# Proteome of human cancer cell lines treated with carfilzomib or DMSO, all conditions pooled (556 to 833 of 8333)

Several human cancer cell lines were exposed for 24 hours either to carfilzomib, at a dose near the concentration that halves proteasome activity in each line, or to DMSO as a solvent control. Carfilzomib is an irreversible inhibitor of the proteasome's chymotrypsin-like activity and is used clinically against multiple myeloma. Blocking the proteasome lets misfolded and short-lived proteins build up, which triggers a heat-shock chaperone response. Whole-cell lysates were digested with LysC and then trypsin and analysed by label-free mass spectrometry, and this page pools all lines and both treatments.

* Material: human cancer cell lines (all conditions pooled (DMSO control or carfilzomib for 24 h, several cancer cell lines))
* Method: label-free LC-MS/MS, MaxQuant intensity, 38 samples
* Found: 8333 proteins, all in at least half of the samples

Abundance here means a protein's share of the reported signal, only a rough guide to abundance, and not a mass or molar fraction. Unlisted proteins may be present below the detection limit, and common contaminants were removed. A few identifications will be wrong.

| gene | accession | protein | abundance (%) | found in |
| --- | --- | --- | --- | --- |
| PSAT1 | Q9Y617 | Phosphoserine aminotransferase | 0.036 | 38/38 |
| LETM1 | O95202 | Mitochondrial proton/calcium exchanger protein | 0.036 | 38/38 |
| UAP1 | Q16222 | UDP-N-acetylhexosamine pyrophosphorylase | 0.036 | 38/38 |
| ERP44 | Q9BS26 | Endoplasmic reticulum resident protein 44 | 0.036 | 38/38 |
| ATP6V1A | P38606 | V-type proton ATPase catalytic subunit A | 0.036 | 38/38 |
| PRPS1 | P60891 | Ribose-phosphate pyrophosphokinase 1 | 0.036 | 38/38 |
| CORO1C | Q9ULV4 | Coronin-1C | 0.036 | 38/38 |
| SRSF7 | Q16629 | Serine/arginine-rich splicing factor 7 | 0.036 | 38/38 |
| PNP | P00491 | Purine nucleoside phosphorylase | 0.036 | 38/38 |
| RBM14 | Q96PK6 | RNA-binding protein 14 | 0.036 | 38/38 |
| MAT2A | P31153 | S-adenosylmethionine synthase isoform type-2 | 0.036 | 38/38 |
| SNRNP70 | P08621 | U1 small nuclear ribonucleoprotein 70 kDa | 0.035 | 38/38 |
| NOP2 | P46087 | 28S rRNA (cytosine(4447)-C(5))-methyltransferase | 0.035 | 38/38 |
| XPO5 | Q9HAV4 | Exportin-5 | 0.035 | 38/38 |
| RAD50 | Q92878 | DNA repair protein RAD50 | 0.035 | 38/38 |
| SLC25A13 | Q9UJS0 | Electrogenic aspartate/glutamate antiporter SLC25A13, mitochondrial | 0.035 | 38/38 |
| PPP2CB | P62714 | Serine/threonine-protein phosphatase 2A catalytic subunit beta isoform | 0.035 | 38/38 |
| PSME3 | P61289 | Proteasome activator complex subunit 3 | 0.035 | 38/38 |
| IPO4 | Q8TEX9 | Importin-4 | 0.035 | 38/38 |
| FABP5 | Q01469 | Fatty acid-binding protein 5 | 0.035 | 38/38 |
| PCNA | P12004 | Proliferating cell nuclear antigen | 0.035 | 38/38 |
| ITGB1 | P05556 | Integrin beta-1 | 0.035 | 38/38 |
| AKR1B1 | P15121 | Aldo-keto reductase family 1 member B1 | 0.035 | 38/38 |
| THRAP3 | Q9Y2W1 | Thyroid hormone receptor-associated protein 3 | 0.035 | 38/38 |
| AHSA1 | O95433 | Activator of 90 kDa heat shock protein ATPase homolog 1 | 0.035 | 38/38 |
| GEMIN5 | Q8TEQ6 | Gem-associated protein 5 | 0.035 | 38/38 |
| SFN | P31947 | 14-3-3 protein sigma | 0.035 | 38/38 |
| UPF1 | Q92900 | Regulator of nonsense transcripts 1 | 0.035 | 38/38 |
| BCLAF1 | Q9NYF8 | Bcl-2-associated transcription factor 1 | 0.035 | 38/38 |
| PNPT1 | Q8TCS8 | Polyribonucleotide nucleotidyltransferase 1, mitochondrial | 0.035 | 38/38 |
| SRSF3 | P84103 | Serine/arginine-rich splicing factor 3 | 0.035 | 38/38 |
| MYL12A | P19105 | Myosin regulatory light chain 12A | 0.034 | 38/38 |
| ANXA6 | P08133 | Annexin A6 | 0.034 | 38/38 |
| PSMA4 | P25789 | Proteasome subunit alpha type-4 | 0.034 | 38/38 |
| DNM1L | O00429 | Dynamin-1-like protein | 0.034 | 38/38 |
| ATP5MG | O75964 | ATP synthase F(0) complex subunit g, mitochondrial | 0.034 | 38/38 |
| MYO1C | F5H6E2 | Unconventional myosin-Ic | 0.034 | 38/38 |
| GSTO1 | P78417 | Glutathione S-transferase omega-1 | 0.034 | 38/38 |
| SARS1 | P49591 | Serine--tRNA ligase, cytoplasmic | 0.034 | 38/38 |
| PYCR1 | P32322 | Pyrroline-5-carboxylate reductase 1, mitochondrial | 0.034 | 38/38 |
| EMC1 | Q8N766 | ER membrane protein complex subunit 1 | 0.034 | 38/38 |
| ATL3 | Q6DD88 | Atlastin-3 | 0.034 | 38/38 |
| H2AZ1/H2AZ2 | P0C0S5 | Histone H2A.Z | 0.034 | 38/38 |
| NAA15 | Q9BXJ9 | N-alpha-acetyltransferase 15, NatA auxiliary subunit | 0.033 | 38/38 |
| SDHA | P31040 | Succinate dehydrogenase [ubiquinone] flavoprotein subunit, mitochondrial | 0.033 | 38/38 |
| B2M | P61769 | Beta-2-microglobulin | 0.033 | 35/38 |
| SNRPD1 | P62314 | Small nuclear ribonucleoprotein Sm D1 | 0.033 | 38/38 |
| USP7 | Q93009 | Ubiquitin carboxyl-terminal hydrolase 7 | 0.033 | 38/38 |
| IARS2 | Q9NSE4 | Isoleucine--tRNA ligase, mitochondrial | 0.033 | 38/38 |
| ME2 | P23368 | NAD-dependent malic enzyme, mitochondrial | 0.033 | 38/38 |
| TMPO | P42166 | Lamina-associated polypeptide 2, isoform alpha | 0.033 | 38/38 |
| RCC2 | Q9P258 | Protein RCC2 | 0.033 | 38/38 |
| STRAP | Q9Y3F4 | Serine-threonine kinase receptor-associated protein | 0.033 | 38/38 |
| PSMB4 | P28070 | Proteasome subunit beta type-4 | 0.033 | 38/38 |
| RECQL | P46063 | ATP-dependent DNA helicase Q1 | 0.033 | 38/38 |
| PDHA1 | P08559 | Pyruvate dehydrogenase E1 component subunit alpha, somatic form, mitochondrial | 0.032 | 38/38 |
| HARS1 | P12081 | Histidine--tRNA ligase, cytoplasmic | 0.032 | 38/38 |
| DPYSL5 | Q9BPU6 | Dihydropyrimidinase-related protein 5 | 0.032 | 38/38 |
| RANGAP1 | P46060 | Ran GTPase-activating protein 1 | 0.032 | 38/38 |
| NAT10 | Q9H0A0 | RNA cytidine acetyltransferase | 0.032 | 38/38 |
| ACAA2 | P42765 | 3-ketoacyl-CoA thiolase, mitochondrial | 0.032 | 38/38 |
| PRMT5 | O14744 | Protein arginine N-methyltransferase 5 | 0.032 | 38/38 |
| CTTN | Q14247 | Src substrate cortactin | 0.032 | 38/38 |
| HNRNPUL1 | Q9BUJ2 | Heterogeneous nuclear ribonucleoprotein U-like protein 1 | 0.032 | 38/38 |
| PUF60 | Q9UHX1 | Poly(U)-binding-splicing factor PUF60 | 0.032 | 38/38 |
| TSPYL1 | Q9H0U9 | Testis-specific Y-encoded-like protein 1 | 0.032 | 38/38 |
| SRRM2 | Q9UQ35 | Serine/arginine repetitive matrix protein 2 | 0.032 | 38/38 |
| LTA4H | P09960 | Leukotriene A-4 hydrolase | 0.032 | 38/38 |
| SEPTIN7 | Q16181 | Septin-7 | 0.032 | 38/38 |
| CCAR2 | Q8N163 | Cell cycle and apoptosis regulator protein 2 | 0.032 | 38/38 |
| RALY | Q9UKM9 | RNA-binding protein Raly | 0.032 | 38/38 |
| CCDC47 | Q96A33 | PAT complex subunit CCDC47 | 0.032 | 38/38 |
| USP5 | P45974 | Ubiquitin carboxyl-terminal hydrolase 5 | 0.032 | 38/38 |
| EIF2S2 | P20042 | Eukaryotic translation initiation factor 2 subunit 2 | 0.032 | 38/38 |
| ARPC4 | P59998 | Actin-related protein 2/3 complex subunit 4 | 0.032 | 38/38 |
| PFAS | O15067 | Phosphoribosylformylglycinamidine synthase | 0.032 | 38/38 |
| MAGOH | P61326 | Protein mago nashi homolog | 0.032 | 38/38 |
| DECR1 | Q16698 | 2,4-dienoyl-CoA reductase [(3E)-enoyl-CoA-producing], mitochondrial | 0.032 | 38/38 |
| MTCH2 | Q9Y6C9 | Mitochondrial carrier homolog 2 | 0.031 | 38/38 |
| SFXN1 | Q9H9B4 | Sideroflexin-1 | 0.031 | 38/38 |
| ALYREF | Q86V81 | THO complex subunit 4 | 0.031 | 38/38 |
| PSMC1 | P62191 | 26S proteasome regulatory subunit 4 | 0.031 | 38/38 |
| SACM1L | Q9NTJ5 | Phosphatidylinositol-3-phosphatase SAC1 | 0.031 | 38/38 |
| FARSA | Q9Y285 | Phenylalanine--tRNA ligase alpha subunit | 0.031 | 38/38 |
| FMC1/LUC7L2 | Q96HJ9 | Protein FMC1 homolog | 0.031 | 38/38 |
| DDX6 | P26196 | Probable ATP-dependent RNA helicase DDX6 | 0.031 | 38/38 |
| SSR1 | P43307 | Translocon-associated protein subunit alpha | 0.031 | 38/38 |
| TSN | Q15631 | Translin | 0.031 | 38/38 |
| NCAPD2 | Q15021 | Condensin complex subunit 1 | 0.031 | 38/38 |
| DDX18 | Q9NVP1 | ATP-dependent RNA helicase DDX18 | 0.031 | 38/38 |
| PSMB1 | P20618 | Proteasome subunit beta type-1 | 0.031 | 38/38 |
| RAB14 | P61106 | Ras-related protein Rab-14 | 0.031 | 38/38 |
| PSMD7 | P51665 | 26S proteasome non-ATPase regulatory subunit 7 | 0.031 | 38/38 |
| CDC42 | P60953 | Cell division control protein 42 homolog | 0.031 | 38/38 |
| RCC1 | P18754 | Regulator of chromosome condensation | 0.03 | 38/38 |
| NAP1L4 | Q99733 | Nucleosome assembly protein 1-like 4 | 0.03 | 38/38 |
| SLC1A5 | Q15758 | Neutral amino acid transporter B(0) | 0.03 | 38/38 |
| STT3B | Q8TCJ2 | Dolichyl-diphosphooligosaccharide--protein glycosyltransferase subunit STT3B | 0.03 | 38/38 |
| NUP155 | O75694 | Nuclear pore complex protein Nup155 | 0.03 | 38/38 |
| EIF4G2 | P78344 | Eukaryotic translation initiation factor 4 gamma 2 | 0.03 | 38/38 |
| EHD1 | Q9H4M9 | EH domain-containing protein 1 | 0.03 | 38/38 |
| HACD3 | Q9P035 | Very-long-chain (3R)-3-hydroxyacyl-CoA dehydratase 3 | 0.03 | 38/38 |
| NUP93 | Q8N1F7 | Nuclear pore complex protein Nup93 | 0.03 | 38/38 |
| DHX30 | Q7L2E3 | ATP-dependent RNA helicase DHX30 | 0.03 | 38/38 |
| COPE | O14579 | Coatomer subunit epsilon | 0.03 | 38/38 |
| GLRX3 | O76003 | Glutaredoxin-3 | 0.03 | 38/38 |
| MTREX | P42285 | Exosome RNA helicase MTR4 | 0.03 | 38/38 |
| RANBP1 | P43487 | Ran-specific GTPase-activating protein | 0.03 | 38/38 |
| PRDX4 | Q13162 | Peroxiredoxin-4 | 0.03 | 38/38 |
| KPNA2 | P52292 | Importin subunit alpha-1 | 0.03 | 38/38 |
| BUB3 | O43684 | Mitotic checkpoint protein BUB3 | 0.03 | 38/38 |
| PSMD8 | P48556 | 26S proteasome non-ATPase regulatory subunit 8 | 0.03 | 38/38 |
| H3-3A/H3-5 | P84243 | Histone H3.3 | 0.03 | 38/38 |
| ERO1A | Q96HE7 | ERO1-like protein alpha | 0.029 | 38/38 |
| ST13/ST13P4/ST13P5 | P50502 | Hsc70-interacting protein | 0.029 | 38/38 |
| FXR1 | P51114 | RNA-binding protein FXR1 | 0.029 | 38/38 |
| DPYSL2 | Q16555 | Dihydropyrimidinase-related protein 2 | 0.029 | 38/38 |
| SRPRA | P08240 | Signal recognition particle receptor subunit alpha | 0.029 | 38/38 |
| TPT1 | P13693 | Translationally-controlled tumor protein | 0.029 | 38/38 |
| PGAM5 | Q96HS1 | Serine/threonine-protein phosphatase PGAM5, mitochondrial | 0.029 | 38/38 |
| TPD52L2 | O43399 | Tumor protein D54 | 0.029 | 38/38 |
| FSCN1 | Q16658 | Fascin | 0.029 | 38/38 |
| DNM2 | P50570 | Dynamin-2 | 0.029 | 38/38 |
| AP1G1 | O43747 | AP-1 complex subunit gamma-1 | 0.029 | 38/38 |
| NUP210 | Q8TEM1 | Nuclear pore membrane glycoprotein 210 | 0.029 | 38/38 |
| HSD17B12 | Q53GQ0 | Very-long-chain 3-oxoacyl-CoA reductase | 0.029 | 38/38 |
| BRIX1 | Q8TDN6 | Ribosome biogenesis protein BRX1 homolog | 0.029 | 38/38 |
| GOT1 | P17174 | Aspartate aminotransferase, cytoplasmic | 0.029 | 38/38 |
| ABCF2 | Q9UG63 | ATP-binding cassette sub-family F member 2 | 0.029 | 38/38 |
| CHCHD3 | Q9NX63 | MICOS complex subunit MIC19 | 0.029 | 38/38 |
| SNRPA | P09012 | U1 small nuclear ribonucleoprotein A | 0.029 | 38/38 |
| DYNLL1 | P63167 | Dynein light chain 1, cytoplasmic | 0.029 | 38/38 |
| MTHFD2 | P13995 | Bifunctional methylenetetrahydrofolate dehydrogenase/cyclohydrolase, mitochondrial | 0.028 | 38/38 |
| RPL36 | Q9Y3U8 | Large ribosomal subunit protein eL36 | 0.028 | 38/38 |
| USO1 | O60763 | General vesicular transport factor p115 | 0.028 | 38/38 |
| RAB10 | P61026 | Ras-related protein Rab-10 | 0.028 | 38/38 |
| NDUFA4 | O00483 | Cytochrome c oxidase subunit NDUFA4 | 0.028 | 38/38 |
| PSMB2 | P49721 | Proteasome subunit beta type-2 | 0.028 | 38/38 |
| EIF3M | Q7L2H7 | Eukaryotic translation initiation factor 3 subunit M | 0.028 | 38/38 |
| CAPRIN1 | Q14444 | Caprin-1 | 0.028 | 38/38 |
| RLIG1 | Q8N999 | RNA ligase 1 | 0.028 | 38/38 |
| POR | P16435 | NADPH--cytochrome P450 reductase | 0.028 | 38/38 |
| ABCF1 | Q8NE71 | ATP-binding cassette sub-family F member 1 | 0.028 | 38/38 |
| PRPF6 | O94906 | Pre-mRNA-processing factor 6 | 0.028 | 38/38 |
| EIF4H | Q15056 | Eukaryotic translation initiation factor 4H | 0.028 | 38/38 |
| MAGT1 | Q9H0U3 | Dolichyl-diphosphooligosaccharide--protein glycosyltransferase subunit MAGT1 | 0.028 | 38/38 |
| RAC1 | P63000 | Ras-related C3 botulinum toxin substrate 1 | 0.028 | 38/38 |
| TXNRD1 | Q16881 | Thioredoxin reductase 1, cytoplasmic | 0.028 | 38/38 |
| TMED2 | Q15363 | Transmembrane emp24 domain-containing protein 2 | 0.028 | 38/38 |
| GFM1 | Q96RP9 | Elongation factor G, mitochondrial | 0.028 | 38/38 |
| PPA2 | Q9H2U2 | Inorganic pyrophosphatase 2, mitochondrial | 0.028 | 38/38 |
| TPP2 | P29144 | Tripeptidyl-peptidase 2 | 0.027 | 38/38 |
| PLAA | Q9Y263 | Phospholipase A-2-activating protein | 0.027 | 38/38 |
| TTLL12 | Q14166 | Tubulin--tyrosine ligase-like protein 12 | 0.027 | 38/38 |
| SRSF9 | Q13242 | Serine/arginine-rich splicing factor 9 | 0.027 | 38/38 |
| ALDH7A1 | P49419 | Alpha-aminoadipic semialdehyde dehydrogenase | 0.027 | 37/38 |
| SMARCA5 | O60264 | SWI/SNF-related matrix-associated actin-dependent regulator of chromatin subfamily A member 5 | 0.027 | 38/38 |
| CYB5B | O43169 | Cytochrome b5 type B | 0.027 | 38/38 |
| SEPTIN11 | Q9NVA2 | Septin-11 | 0.027 | 38/38 |
| DLST | P36957 | Dihydrolipoyllysine-residue succinyltransferase component of 2-oxoglutarate dehydrogenase complex, mitochondrial | 0.027 | 38/38 |
| TCOF1 | Q13428 | Treacle protein | 0.027 | 38/38 |
| CDC37 | Q16543 | Hsp90 co-chaperone Cdc37 | 0.027 | 38/38 |
| OPA1 | O60313 | Dynamin-like GTPase OPA1, mitochondrial | 0.027 | 38/38 |
| DPP3 | Q9NY33 | Dipeptidyl peptidase 3 | 0.027 | 38/38 |
| SCP2 | P22307 | Sterol carrier protein 2 | 0.027 | 38/38 |
| TBL3 | Q12788 | Transducin beta-like protein 3 | 0.027 | 38/38 |
| NOLC1 | Q14978 | Nucleolar and coiled-body phosphoprotein 1 | 0.027 | 38/38 |
| TARDBP | Q13148 | TAR DNA-binding protein 43 | 0.027 | 38/38 |
| WARS1 | P23381 | Tryptophan--tRNA ligase, cytoplasmic | 0.027 | 38/38 |
| AGPS | O00116 | Alkyldihydroxyacetonephosphate synthase, peroxisomal | 0.027 | 38/38 |
| PYGB | P11216 | Glycogen phosphorylase, brain form | 0.027 | 38/38 |
| U2SURP | O15042 | U2 snRNP-associated SURP motif-containing protein | 0.027 | 38/38 |
| RPA1 | P27694 | Replication protein A 70 kDa DNA-binding subunit | 0.026 | 38/38 |
| SF3A3 | Q12874 | Splicing factor 3A subunit 3 | 0.026 | 38/38 |
| PTMA | P06454 | Prothymosin alpha | 0.026 | 38/38 |
| TMEM33 | P57088 | Transmembrane protein 33 | 0.026 | 38/38 |
| SMCHD1 | A6NHR9 | Structural maintenance of chromosomes flexible hinge domain-containing protein 1 | 0.026 | 38/38 |
| XRN2 | Q9H0D6 | 5'-3' exoribonuclease 2 | 0.026 | 38/38 |
| CPNE1 | Q99829 | Copine-1 | 0.026 | 38/38 |
| CDK1 | P06493 | Cyclin-dependent kinase 1 | 0.026 | 38/38 |
| DNAJA2 | O60884 | DnaJ homolog subfamily A member 2 | 0.026 | 38/38 |
| RNPEP | Q9H4A4 | Aminopeptidase B | 0.026 | 38/38 |
| NDUFS1 | P28331 | NADH-ubiquinone oxidoreductase 75 kDa subunit, mitochondrial | 0.026 | 38/38 |
| NDUFS2 | O75306 | NADH dehydrogenase [ubiquinone] iron-sulfur protein 2, mitochondrial | 0.026 | 38/38 |
| RBM39 | Q14498 | RNA-binding protein 39 | 0.026 | 38/38 |
| ACOT7 | O00154 | Cytosolic acyl coenzyme A thioester hydrolase | 0.026 | 38/38 |
| CTNNA1 | P35221 | Catenin alpha-1 | 0.026 | 38/38 |
| BZW1 | Q7L1Q6 | eIF5-mimic protein 2 | 0.026 | 38/38 |
| GLO1 | Q04760 | Lactoylglutathione lyase | 0.026 | 38/38 |
| SMC2 | O95347 | Structural maintenance of chromosomes protein 2 | 0.026 | 38/38 |
| SEC63 | Q9UGP8 | Translocation protein SEC63 homolog | 0.026 | 38/38 |
| NDUFS3 | O75489 | NADH dehydrogenase [ubiquinone] iron-sulfur protein 3, mitochondrial | 0.026 | 38/38 |
| PCK2 | Q16822 | Phosphoenolpyruvate carboxykinase [GTP], mitochondrial | 0.026 | 38/38 |
| CAPN1 | P07384 | Calpain-1 catalytic subunit | 0.026 | 38/38 |
| UBE2I | P63279 | SUMO-conjugating enzyme UBC9 | 0.026 | 38/38 |
| SRSF10 | O75494 | Serine/arginine-rich splicing factor 10 | 0.025 | 38/38 |
| CHORDC1 | Q9UHD1 | Cysteine and histidine-rich domain-containing protein 1 | 0.025 | 38/38 |
| SAFB | Q15424 | Scaffold attachment factor B1 | 0.025 | 38/38 |
| SRP72 | O76094 | Signal recognition particle subunit SRP72 | 0.025 | 38/38 |
| TIMM44 | O43615 | Mitochondrial import inner membrane translocase subunit TIM44 | 0.025 | 38/38 |
| TNPO3 | Q9Y5L0 | Transportin-3 | 0.025 | 38/38 |
| RBM8A | Q9Y5S9 | RNA-binding protein 8A | 0.025 | 38/38 |
| EIF5 | P55010 | Eukaryotic translation initiation factor 5 | 0.025 | 38/38 |
| SLC25A24 | Q6NUK1 | Mitochondrial adenyl nucleotide antiporter SLC25A24 | 0.025 | 38/38 |
| BAG6 | P46379 | Large proline-rich protein BAG6 | 0.025 | 38/38 |
| DIAPH1 | O60610 | Protein diaphanous homolog 1 | 0.025 | 38/38 |
| ANXA11 | P50995 | Annexin A11 | 0.025 | 38/38 |
| FAF2 | Q96CS3 | FAS-associated factor 2 | 0.025 | 38/38 |
| PTPN1 | P18031 | Tyrosine-protein phosphatase non-receptor type 1 | 0.025 | 38/38 |
| SRP14 | P37108 | Signal recognition particle 14 kDa protein | 0.025 | 38/38 |
| RNH1 | P13489 | Ribonuclease inhibitor | 0.025 | 38/38 |
| TMEM109 | Q9BVC6 | Voltage-gated monoatomic cation channel TMEM109 | 0.025 | 38/38 |
| CPT1A | P50416 | Carnitine O-palmitoyltransferase 1, liver isoform | 0.025 | 38/38 |
| HPRT1 | P00492 | Hypoxanthine-guanine phosphoribosyltransferase | 0.025 | 38/38 |
| CAT | P04040 | Catalase | 0.025 | 38/38 |
| EIF3F | O00303 | Eukaryotic translation initiation factor 3 subunit F | 0.025 | 38/38 |
| BANF1 | O75531 | Barrier-to-autointegration factor | 0.025 | 38/38 |
| SPCS3 | P61009 | Signal peptidase complex subunit 3 | 0.025 | 38/38 |
| SKP1 | P63208 | S-phase kinase-associated protein 1 | 0.024 | 38/38 |
| WNK3 | Q9BYP7 | Serine/threonine-protein kinase WNK3 | 0.024 | 38/38 |
| ARF4 | P18085 | ADP-ribosylation factor 4 | 0.024 | 38/38 |
| NUP98 | P52948 | Nuclear pore complex protein Nup98-Nup96 | 0.024 | 38/38 |
| RAD23B | P54727 | UV excision repair protein RAD23 homolog B | 0.024 | 38/38 |
| FKBP3 | Q00688 | Peptidyl-prolyl cis-trans isomerase FKBP3 | 0.024 | 38/38 |
| ITGB7 | P26010 | Integrin beta-7 | 0.024 | 32/38 |
| APEH | P13798 | Acylamino-acid-releasing enzyme | 0.024 | 38/38 |
| MRTO4 | Q9UKD2 | mRNA turnover protein 4 homolog | 0.024 | 38/38 |
| FAM120A | Q9NZB2 | Constitutive coactivator of PPAR-gamma-like protein 1 | 0.024 | 38/38 |
| ECPAS | Q5VYK3 | Proteasome adapter and scaffold protein ECM29 | 0.024 | 38/38 |
| NSFL1C | Q9UNZ2 | NSFL1 cofactor p47 | 0.024 | 38/38 |
| EIF3G | O75821 | Eukaryotic translation initiation factor 3 subunit G | 0.024 | 38/38 |
| ADH5 | P11766 | Alcohol dehydrogenase class-3 | 0.024 | 38/38 |
| APRT | P07741 | Adenine phosphoribosyltransferase | 0.024 | 38/38 |
| ATP5PD | O75947 | ATP synthase peripheral stalk subunit d, mitochondrial | 0.024 | 38/38 |
| PFKL | P17858 | ATP-dependent 6-phosphofructokinase, liver type | 0.024 | 38/38 |
| DNMT1 | P26358 | DNA (cytosine-5)-methyltransferase 1 | 0.024 | 38/38 |
| POMP | Q9Y244 | Proteasome maturation protein | 0.024 | 38/38 |
| HSP90AB2P | Q58FF8 | Putative heat shock protein HSP 90-beta 2 | 0.024 | 38/38 |
| PSMB7 | Q99436 | Proteasome subunit beta type-7 | 0.024 | 38/38 |
| SPCS2 | Q15005 | Signal peptidase complex subunit 2 | 0.024 | 38/38 |
| TBCA | O75347 | Tubulin-specific chaperone A | 0.024 | 38/38 |
| TPM4 | P67936 | Tropomyosin alpha-4 chain | 0.024 | 38/38 |
| PBRM1 | Q86U86 | Protein polybromo-1 | 0.024 | 38/38 |
| CPSF6 | Q16630 | Cleavage and polyadenylation specificity factor subunit 6 | 0.024 | 38/38 |
| IGF2R | P11717 | Cation-independent mannose-6-phosphate receptor | 0.024 | 38/38 |
| TMX1 | Q9H3N1 | Thioredoxin-related transmembrane protein 1 | 0.024 | 38/38 |
| HLA-A | P04439 | HLA class I histocompatibility antigen, A alpha chain | 0.024 | 38/38 |
| PAFAH1B3 | Q15102 | Platelet-activating factor acetylhydrolase IB subunit alpha1 | 0.024 | 38/38 |
| TM9SF3 | Q9HD45 | Transmembrane 9 superfamily member 3 | 0.024 | 38/38 |
| MTDH | Q86UE4 | Protein LYRIC | 0.024 | 38/38 |
| PAK2 | Q13177 | Serine/threonine-protein kinase PAK 2 | 0.024 | 38/38 |
| SRP68 | Q9UHB9 | Signal recognition particle subunit SRP68 | 0.024 | 38/38 |
| CLIC4 | Q9Y696 | Chloride intracellular channel protein 4 | 0.024 | 38/38 |
| HSPA6 | P17066 | Heat shock 70 kDa protein 6 | 0.024 | 38/38 |
| MAGEA4 | P43358 | Melanoma-associated antigen 4 | 0.024 | 33/38 |
| NCBP1 | Q09161 | Nuclear cap-binding protein subunit 1 | 0.024 | 38/38 |
| UGDH | O60701 | UDP-glucose 6-dehydrogenase | 0.023 | 38/38 |
| BTF3L4 | Q96K17 | Transcription factor BTF3 homolog 4 | 0.023 | 38/38 |
| SLC7A5 | Q01650 | Large neutral amino acids transporter small subunit 1 | 0.023 | 38/38 |
| TXNL1 | O43396 | Thioredoxin-like protein 1 | 0.023 | 38/38 |
| PNN | Q9H307 | Pinin | 0.023 | 38/38 |
| SRSF6 | Q13247 | Serine/arginine-rich splicing factor 6 | 0.023 | 38/38 |
| ACIN1 | Q9UKV3 | Apoptotic chromatin condensation inducer in the nucleus | 0.023 | 38/38 |
| ZMPSTE24 | O75844 | CAAX prenyl protease 1 homolog | 0.023 | 38/38 |
| PTCD1 | O75127 | Pentatricopeptide repeat-containing protein 1, mitochondrial | 0.023 | 38/38 |
| DPM1 | O60762 | Dolichol-phosphate mannosyltransferase subunit 1 | 0.023 | 38/38 |
| IGF2BP3 | O00425 | Insulin-like growth factor 2 mRNA-binding protein 3 | 0.023 | 38/38 |
| USP9X | Q93008 | Ubiquitin carboxyl-terminal hydrolase 9X | 0.023 | 38/38 |
| RTN3 | O95197 | Reticulon-3 | 0.023 | 38/38 |
| YWHAH | Q04917 | 14-3-3 protein eta | 0.023 | 38/38 |
| PDHB | P11177 | Pyruvate dehydrogenase E1 component subunit beta, mitochondrial | 0.023 | 38/38 |
| PELP1 | Q8IZL8 | Proline-, glutamic acid- and leucine-rich protein 1 | 0.023 | 38/38 |
| DNAJB11 | Q9UBS4 | DnaJ homolog subfamily B member 11 | 0.023 | 38/38 |
| AFG3L2 | Q9Y4W6 | Mitochondrial inner membrane m-AAA protease component AFG3L2 | 0.023 | 38/38 |
| GSN | P06396 | Gelsolin | 0.023 | 38/38 |
| API5 | Q9BZZ5 | Apoptosis inhibitor 5 | 0.023 | 38/38 |
| RBM28 | Q9NW13 | RNA-binding protein 28 | 0.023 | 38/38 |
| ERH | P84090 | Enhancer of rudimentary homolog | 0.023 | 38/38 |